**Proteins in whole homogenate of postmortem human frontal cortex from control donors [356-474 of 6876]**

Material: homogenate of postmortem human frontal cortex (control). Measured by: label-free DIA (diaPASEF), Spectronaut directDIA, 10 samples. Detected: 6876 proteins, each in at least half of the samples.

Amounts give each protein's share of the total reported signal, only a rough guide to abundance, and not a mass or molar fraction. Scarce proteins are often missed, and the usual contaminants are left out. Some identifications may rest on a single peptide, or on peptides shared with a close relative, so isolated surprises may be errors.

• CEND1 – Cell cycle exit and neuronal differentiation protein 1 [0.052%]
• RPL22 – Large ribosomal subunit protein eL22 [0.052%]
• SCEL – Sciellin [0.052%]
• ATP6V1H – V-type proton ATPase subunit H [0.052%]
• ATP5F1C – ATP synthase F(1) complex subunit gamma, mitochondrial [0.052%]
• EEF1G – Elongation factor 1-gamma [0.051%]
• HNRNPC – Heterogeneous nuclear ribonucleoproteins C1/C2 [0.051%]
• EEF1A2 – Elongation factor 1-alpha 2 [0.051%]
• ADH5 – Alcohol dehydrogenase class-3 [0.051%]
• PIN1 – Peptidyl-prolyl cis-trans isomerase NIMA-interacting 1 [0.051%]
• PAICS – Bifunctional phosphoribosylaminoimidazole carboxylase/phosphoribosylaminoimidazole succinocarboxamide synthetase [0.051%]
• ACTR1A – Alpha-centractin [0.05%]
• CCT4 – T-complex protein 1 subunit delta [0.05%]
• NCL – Nucleolin [0.05%]
• UGP2 – UTP--glucose-1-phosphate uridylyltransferase [0.05%]
• SH3GL3 – Endophilin-A3 [0.05%]
• AZGP1 – Zinc-alpha-2-glycoprotein [0.05%]
• PHYHIP – Phytanoyl-CoA hydroxylase-interacting protein [0.05%]
• HADHA – Trifunctional enzyme subunit alpha, mitochondrial [0.05%]
• RAB6A – Ras-related protein Rab-6A [0.05%]
• DMTN – Dematin [0.05%]
• ATP2B2 – Plasma membrane calcium-transporting ATPase 2 [0.049%]
• EEF2 – Elongation factor 2 [0.049%]
• HNRNPA3 – Heterogeneous nuclear ribonucleoprotein A3 [0.049%]
• ACTR2 – Actin-related protein 2 [0.049%]
• SFPQ – Splicing factor, proline- and glutamine-rich [0.049%]
• ALDH7A1 – Alpha-aminoadipic semialdehyde dehydrogenase [0.048%]
• SNRPD2 – Small nuclear ribonucleoprotein Sm D2 [0.048%]
• SPCS3 – Signal peptidase complex subunit 3 [0.048%]
• TMSB10 – Thymosin beta-10 [0.048%]
• ACAA2 – 3-ketoacyl-CoA thiolase, mitochondrial [0.048%]
• HADHB – Trifunctional enzyme subunit beta, mitochondrial [0.048%]
• NDUFS1 – NADH-ubiquinone oxidoreductase 75 kDa subunit, mitochondrial [0.047%]
• RPS9 – Small ribosomal subunit protein uS4 [0.047%]
• MYL9 – Myosin regulatory light polypeptide 9 [0.047%]
• SCRN1 – Secernin-1 [0.047%]
• MOG – Myelin-oligodendrocyte glycoprotein [0.047%]
• GDA – Guanine deaminase [0.047%]
• ST13 – Hsc70-interacting protein [0.047%]
• RTN3 – Reticulon-3 [0.047%]
• KBTBD11 – Kelch repeat and BTB domain-containing protein 11 [0.047%]
• DLST – Dihydrolipoyllysine-residue succinyltransferase component of 2-oxoglutarate dehydrogenase complex, mitochondrial [0.047%]
• LSAMP – Limbic system-associated membrane protein [0.047%]
• ADD3 – Gamma-adducin [0.047%]
• DPYSL4 – Dihydropyrimidinase-related protein 4 [0.046%]
• FHL1 – Four and a half LIM domains protein 1 [0.046%]
• PPT1 – Palmitoyl-protein thioesterase 1 [0.046%]
• ILF3 – Interleukin enhancer-binding factor 3 [0.046%]
• GRHPR – Glyoxylate reductase/hydroxypyruvate reductase [0.046%]
• CD47 – Leukocyte surface antigen CD47 [0.046%]
• HSP90B1 – Endoplasmin [0.045%]
• ETFA – Electron transfer flavoprotein subunit alpha, mitochondrial [0.045%]
• ATP6V0D1 – V-type proton ATPase subunit d 1 [0.045%]
• GPM6B – Neuronal membrane glycoprotein M6-b [0.045%]
• TUBA3E – Tubulin alpha-3E chain [0.045%]
• CSTB – Cystatin-B [0.045%]
• RAP1B – Ras-related protein Rap-1b [0.045%]
• NDRG2 – Protein NDRG2 [0.045%]
• RPL15 – Large ribosomal subunit protein eL15 [0.045%]
• GPX4 – Phospholipid hydroperoxide glutathione peroxidase GPX4 [0.045%]
• RAB6B – Ras-related protein Rab-6B [0.045%]
• PPP2R1A – Serine/threonine-protein phosphatase 2A 65 kDa regulatory subunit A alpha isoform [0.044%]
• SYNGR3 – Synaptogyrin-3 [0.044%]
• CACYBP – Calcyclin-binding protein [0.044%]
• SIRPA – Tyrosine-protein phosphatase non-receptor type substrate 1 [0.044%]
• PPP5C – Serine/threonine-protein phosphatase 5 [0.044%]
• VPS35 – Vacuolar protein sorting-associated protein 35 [0.043%]
• OPCML – Opioid-binding protein/cell adhesion molecule [0.043%]
• PIP4K2B – Phosphatidylinositol 5-phosphate 4-kinase type-2 beta [0.043%]
• ME3 – NADP-dependent malic enzyme, mitochondrial [0.043%]
• NTM – Neurotrimin [0.043%]
• CCT7 – T-complex protein 1 subunit eta [0.043%]
• EPB41L1 – Band 4.1-like protein 1 [0.043%]
• RPL12 – Large ribosomal subunit protein uL11 [0.042%]
• NIPSNAP2 – Protein NipSnap homolog 2 [0.042%]
• IGLC2/IGLC3 – Immunoglobulin lambda constant 2 [0.042%]
• NAPA – Alpha-soluble NSF attachment protein [0.042%]
• DNAJB1 – DnaJ homolog subfamily B member 1 [0.042%]
• ANXA7 – Annexin A7 [0.042%]
• RPLP0 – Large ribosomal subunit protein uL10 [0.042%]
• HARS1 – Histidine--tRNA ligase, cytoplasmic [0.042%]
• SIRT2 – NAD-dependent protein deacetylase sirtuin-2 [0.042%]
• PA2G4 – Proliferation-associated protein 2G4 [0.042%]
• DCXR – L-xylulose reductase [0.042%]
• PPP2R2A – Serine/threonine-protein phosphatase 2A 55 kDa regulatory subunit B alpha isoform [0.042%]
• DCLK1 – Serine/threonine-protein kinase DCLK1 [0.041%]
• IDH3G – Isocitrate dehydrogenase [NAD] subunit gamma, mitochondrial [0.041%]
• WDR1 – WD repeat-containing protein 1 [0.041%]
• NUDT3 – Diphosphoinositol polyphosphate phosphohydrolase 1 [0.041%]
• PCSK1N – ProSAAS [0.041%]
• PSMA7 – Proteasome subunit alpha type-7 [0.041%]
• PCMT1 – Protein-L-isoaspartate(D-aspartate) O-methyltransferase [0.041%]
• CCT8 – T-complex protein 1 subunit theta [0.04%]
• RPL7A – Large ribosomal subunit protein eL8 [0.04%]
• CLTB – Clathrin light chain B [0.04%]
• ACLY – ATP-citrate synthase [0.04%]
• HPCA – Neuron-specific calcium-binding protein hippocalcin [0.04%]
• GNAS – Guanine nucleotide-binding protein G(s) subunit alpha isoforms short [0.04%]
• FKBP4 – Peptidyl-prolyl cis-trans isomerase FKBP4 [0.04%]
• STX7 – Syntaxin-7 [0.039%]
• CPNE5 – Copine-5 [0.039%]
• RPL30 – Large ribosomal subunit protein eL30 [0.039%]
• SH3GLB2 – Endophilin-B2 [0.039%]
• ACTN2 – Alpha-actinin-2 [0.039%]
• CAMK2B – Calcium/calmodulin-dependent protein kinase type II subunit beta [0.039%]
• H1-2 – Histone H1.2 [0.039%]
• NARS1 – Asparagine--tRNA ligase, cytoplasmic [0.039%]
• GPD1L – Glycerol-3-phosphate dehydrogenase 1-like protein [0.039%]
• RPS8 – Small ribosomal subunit protein eS8 [0.039%]
• MT3 – Metallothionein-3 [0.039%]
• GNG3 – Guanine nucleotide-binding protein G(I)/G(S)/G(O) subunit gamma-3 [0.039%]
• RPL8 – Large ribosomal subunit protein uL2 [0.038%]
• PRKCA – Protein kinase C alpha type [0.038%]
• RIDA – 2-iminobutanoate/2-iminopropanoate deaminase [0.038%]
• SLC1A2 – Excitatory amino acid transporter 2 [0.038%]
• CYFIP1 – Cytoplasmic FMR1-interacting protein 1 [0.038%]
• PGM2L1 – Glucose 1,6-bisphosphate synthase [0.038%]
• SELENBP1 – Methanethiol oxidase [0.038%]
• CST3 – Cystatin-C [0.038%]